Title: Smc2 – Structural maintenance of chromosomes protein 2, Mus musculus (entries 1 to 168 of 336)

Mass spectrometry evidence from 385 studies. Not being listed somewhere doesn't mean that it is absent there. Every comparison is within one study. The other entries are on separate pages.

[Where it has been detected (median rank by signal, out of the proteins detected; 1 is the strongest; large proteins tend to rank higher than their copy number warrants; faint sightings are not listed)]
• NSC-34 cells  rank 65 of 6300 (1 study)
• MH22a cells  rank 72 of 6300 (1 study)
• embryo head  rank 78 of 7400 (1 study)
• lymph node T cells  rank 77 of 7000 (1 study)
• B16-F10 cells  rank 92 of 7400 (1 study)
• N9 microglia  rank 96 of 6300 (1 study)
• B16 cells  rank 91 of 5600 (1 study)
• ML-1 cells  rank 120 of 7000 (1 study)
• LLC cells  rank 110 of 5500 (1 study)
• spinal cord neural stem cells  rank 140 of 5400 (1 study)
• Hoxb8-FL cells  rank 110 of 2600 (1 study)
• Th2 cells  rank 210 of 7200 (2 studies, 140 to 280)
• activated splenocytes  rank 190 of 5000 (1 study)
• reticulocytes  rank 130 of 2000 (1 study)
• bone marrow pro/pre-B cells  rank 190 of 4200 (1 study)
• cytotoxic T cells  rank 260 of 6600 (5 studies, 210 to 380)
• spermatogonia  rank 300 of 5900 (2 studies, 93 to 500)
• blood progenitor cells  rank 360 of 8300 (1 study)
• anterior presomitic mesoderm  rank 360 of 7500 (1 study)
• posterior presomitic mesoderm  rank 360 of 7400 (1 study)
• somites  rank 370 of 7500 (1 study)
• Hepa 1-6 cells  rank 380 of 7800 (1 study)
• cortical astrocytes  rank 350 of 6500 (1 study)
• spermatocytes  rank 370 of 7000 (1 study)
• Hoxb8 progenitor cells  rank 330 of 4800 (1 study)
• E0771 cells  rank 400 of 6000 (1 study)
• muscle satellite cells  rank 270 of 2700 (1 study)
• induced regulatory T cells  rank 330 of 3800 (1 study)
• KPK cells  rank 330 of 3700 (1 study)
• T-cell blasts  rank 350 of 4100 (1 study)
• Th17 cells  rank 370 of 4600 (2 studies, 100 to 640)
• neocortex  rank 400 of 5100 (1 study)
• head  rank 430 of 5800 (1 study)
• MutuDC cells  rank 470 of 6400 (1 study)
• fibroblasts  rank 490 of 6400 (2 studies, 440 to 530)
• MPC3 cells  rank 320 of 2500 (1 study)
• AML cells  rank 490 of 5600 (1 study)
• lineage-negative bone marrow cells  rank 420 of 4000 (1 study)
• bone marrow monocytes  rank 430 of 4100 (1 study)
• KP-1 cells  rank 410 of 3600 (1 study)
• blood myeloid cells  rank 540 of 6000 (1 study)
• CLU177 cells  rank 460 of 4100 (1 study)
• gastruloids  rank 510 of 5000 (1 study)
• Hoxb8-derived neutrophils  rank 470 of 3900 (1 study)
• embryonic stem cells  rank 530 of 4900 (26 studies, middle half 390 to 900)
• Ba/F3 cells  rank 540 of 4900 (3 studies, 350 to 550)
• CGR8 cells  rank 610 of 6000 (1 study)
• colon epithelium (Mus musculus with Citrobacter rodentium)  rank 630 of 6300 (1 study)
• bone marrow neutrophils  rank 490 of 3700 (4 studies, 210 to 1000)
• preCFU-E bone marrow progenitors  rank 540 of 4400 (1 study)
• cancer-associated fibroblasts  rank 610 of 5500 (1 study)
• T cells  rank 670 of 6100 (3 studies, 250 to 830)
• preMegE bone marrow progenitors  rank 570 of 4200 (1 study)
• CD4+ T cells  rank 740 of 7100 (7 studies, 140 to 2500)
• tail tendon  rank 420 of 2300 (1 study)
• CD8+ T cells  rank 740 of 6500 (15 studies, middle half 370 to 970)
• hematopoietic progenitor cells  rank 770 of 6600 (1 study)
• colon epithelial cells  rank 740 of 5800 (4 studies, 390 to 1900)
• mIMCD-3 cells  rank 690 of 5100 (2 studies, 530 to 860)
• LM3 cells  rank 740 of 5800 (1 study)
• kidney medullary cells  rank 640 of 4200 (1 study)
• blood basophils  rank 610 of 3700 (1 study)
• cortical neurons (Mus musculus with West Nile virus)  rank 700 of 4800 (1 study)
• thymus  rank 900 of 7800 (3 studies, 640 to 970)
• immortalized macrophages  rank 730 of 4900 (1 study)
• RAW264.7 cells (Mus musculus with Streptococcus suis)  rank 560 of 2800 (1 study)
• femur  rank 850 of 6200 (1 study)
• pancreatic cancer organoids  rank 780 of 5100 (1 study)
• pre-B cells  rank 600 of 3000 (2 studies, 380 to 830)
• activated CD4+ T cells  rank 750 of 4600 (2 studies, 620 to 880)
• NIH-3T3 cells  rank 780 of 4900 (7 studies, 230 to 1300)
• neural stem cells  rank 710 of 4000 (3 studies, 660 to 1100)
• cortical cultures (Mus musculus with Human alphaherpesvirus 1)  rank 720 of 4100 (1 study)
• lung tumor-derived cells  rank 490 of 1800 (1 study)
• bone marrow  rank 780 of 4400 (4 studies, 650 to 830)
• IMG microglial cells  rank 1100 of 7700 (2 studies, 1000 to 1100)
• pelvis  rank 940 of 6100 (1 study)
• MEF cells  rank 880 of 5100 (1 study)
• pancreatic epithelial cells  rank 910 of 5400 (1 study)
• γδT17 cells  rank 960 of 6100 (1 study)
• cortical projection neurons  rank 470 of 1400 (1 study)
• neural progenitor cells  rank 610 of 2400 (3 studies, 81 to 850)
• CT26 cells  rank 580 of 2100 (1 study)
• forearm bone  rank 1000 of 6400 (1 study)
• lung adenocarcinoma cells  rank 950 of 5500 (1 study)
• bone marrow inflammatory monocytes  rank 1000 of 6700 (1 study)
• spleen  rank 1100 of 7500 (9 studies, middle half 470 to 2100)
• spinal cord stem cell cultures  rank 930 of 4900 (1 study)
• lung neutrophils  rank 840 of 4000 (2 studies, 830 to 850)
• C2C12 cells  rank 1000 of 6100 (2 studies, 820 to 1300)
• embryonic fibroblasts  rank 950 of 5000 (25 studies, middle half 720 to 1600)
• embryo  rank 990 of 5400 (2 studies, 440 to 1500)
• pluripotent stem cells  rank 1100 of 7000 (1 study)
• neuroblastoma tumor  rank 1200 of 8200 (2 studies, 880 to 1600)
• cortical GFP-negative cells  rank 880 of 3900 (2 studies, 390 to 1400)
• activated T cells  rank 670 of 2300 (1 study)
• Pfa1 cells  rank 910 of 4100 (1 study)
• RAW264.7 cells  rank 1000 of 5100 (4 studies, 730 to 1200)
• cortical cultures  rank 930 of 4200 (1 study)
• hematopoietic stem cells  rank 1000 of 4900 (2 studies, 540 to 1500)
• BV-2 cells  rank 1100 of 6100 (4 studies, 290 to 1800)
• synovial fluid cells  rank 820 of 3100 (1 study)
• cardiac outflow tract  rank 1200 of 6200 (1 study)
• leukemia stem cells  rank 1200 of 6100 (2 studies, 850 to 1500)
• embryonic cerebral cortex  rank 1200 of 6200 (2 studies, 1100 to 1200)
• bone marrow-derived macrophages  rank 1200 of 6100 (9 studies, middle half 690 to 2200)
• Neuro-2a cells  rank 1300 of 6900 (3 studies, 850 to 1500)
• lung tumor  rank 1100 of 5000 (2 studies, 260 to 2000)
• intestinal crypts  rank 980 of 3800 (2 studies, 930 to 1000)
• BMA3.1A7 cells  rank 1200 of 5500 (1 study)
• iKras PDAC cells  rank 1200 of 5100 (1 study)
• MIN6 cells  rank 1200 of 5600 (2 studies, 480 to 1900)
• C2C12 myoblasts  rank 680 of 1700 (1 study)
• calvaria  rank 1100 of 4600 (1 study)
• mast cells  rank 1400 of 6600 (1 study)
• macrophages  rank 1200 of 5500 (2 studies, 1000 to 1500)
• blastocyst  rank 1100 of 4300 (4 studies, 1100 to 1500)
• J774A.1 cells  rank 1300 of 5900 (1 study)
• RIL-175 cells  rank 760 of 1900 (1 study)
• back skin  rank 1100 of 3600 (1 study)
• hepatocellular carcinoma tumor  rank 610 of 1100 (1 study)
• spleen B cells  rank 1400 of 5900 (2 studies, 1400 to 1500)
• intestinal organoids  rank 1300 of 4600 (3 studies, 710 to 1400)
• primary myoblasts  rank 1300 of 5000 (2 studies, 1300 to 1400)
• oocytes  rank 1100 of 3600 (5 studies, 700 to 1700)
• preosteoclasts  rank 1400 of 5600 (1 study)
• GT1-7 cells  rank 1200 of 3700 (1 study)
• bone marrow stromal cells  rank 550 of 800 (1 study)
• hepatoma cells  rank 1800 of 8600 (1 study)
• jejunum  rank 1600 of 6700 (2 studies, 1100 to 2100)
• spinal cord macrophages  rank 1800 of 8400 (1 study)
• immortalized bone marrow-derived macrophages  rank 1300 of 4400 (5 studies, 380 to 1400)
• forepaw  rank 1200 of 3500 (1 study)
• skin fibroblasts  rank 1400 of 5400 (1 study)
• tenocytes  rank 1600 of 6200 (1 study)
• bEnd.3 cells  rank 1500 of 5300 (2 studies, 1100 to 1900)
• intestine  rank 1800 of 7600 (3 studies, 1600 to 3100)
• 8-cell embryo  rank 1300 of 3900 (2 studies, 1200 to 1300)
• colon (Mus musculus with Citrobacter rodentium)  rank 1400 of 4700 (1 study)
• muscle stem cells  rank 1700 of 6900 (1 study)
• late 2-cell embryo  rank 1500 of 5200 (2 studies, 1200 to 1800)
• MII oocytes  rank 1500 of 5200 (3 studies, 1300 to 2200)
• mammary tumor cells  rank 1100 of 2700 (1 study)
• mini-oocytes  rank 1700 of 6000 (1 study)
• spleen T cells  rank 1300 of 3300 (1 study)
• Pfa1 embryonic fibroblasts  rank 950 of 1900 (1 study)
• 4-cell embryo  rank 1300 of 3600 (2 studies, 1300 to 1400)
• round spermatids  rank 1700 of 6100 (2 studies, 1200 to 2200)
• small cell lung cancer cells  rank 1700 of 5700 (1 study)
• cortical thymic epithelial cells  rank 1200 of 2900 (1 study)
• LSK hematopoietic stem and progenitor cells  rank 900 of 1500 (1 study)
• lung fibroblasts  rank 1900 of 7100 (1 study)
• pancreatic cancer cells  rank 2000 of 7100 (1 study)
• late 1-cell embryo  rank 1700 of 5200 (2 studies, 1200 to 2200)
• activated B cells  rank 2100 of 7800 (2 studies, 1400 to 2800)
• natural killer cells  rank 1600 of 4600 (2 studies, 1400 to 1800)
• 1-cell embryo  rank 1200 of 2500 (1 study)
• NCU10K cells  rank 1500 of 3600 (1 study)
• inhibitory forebrain neurons  rank 1500 of 3800 (1 study)
• full-grown oocytes  rank 1400 of 3200 (2 studies, 1300 to 1500)
• AML12 cells  rank 1600 of 4100 (3 studies, 1500 to 2100)
• Y1 cells  rank 1500 of 3400 (1 study)
• small intestine epithelium  rank 1700 of 4200 (2 studies, 730 to 2600)
• ileum  rank 2000 of 6100 (1 study)
• cortical neurons  rank 1900 of 5500 (7 studies, 690 to 3700)
• intestinal epithelial cells  rank 2300 of 7300 (1 study)
• retinal progenitor cells  rank 1900 of 4700 (1 study)
• abscess interface (Mus musculus with Staphylococcus aureus)  rank 1300 of 2200 (1 study)